**rnk (Nucleoside diphosphate kinase regulator), Pseudomonas putida**

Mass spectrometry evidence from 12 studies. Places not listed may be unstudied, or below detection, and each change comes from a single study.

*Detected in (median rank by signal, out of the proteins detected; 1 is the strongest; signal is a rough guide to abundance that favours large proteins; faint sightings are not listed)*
cultured cells [rank 1200 of 2100 (11 studies, middle half 1000 to 1300)]

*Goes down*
Pseudomonas putida KT2440 CRISPRi strains engineered for isoprenol production | CRISPRi PP_0751+PP_4191 vs control strain | 2.6× (n=3)
genome-reduced Pseudomonas putida KT2440 SEM1.4 cells grown on acetate minimal medium | acetate-evolved clone vs parental strain, both grown in 100 mM acetate | quantified only in Parental (n=4)
genome-reduced Pseudomonas putida KT2440 SEM1.4 cells grown on acetate minimal medium | gacA E197K and fabB L77P double mutant vs parental strain, both grown in 100 mM acetate | quantified only in Parental (n=4)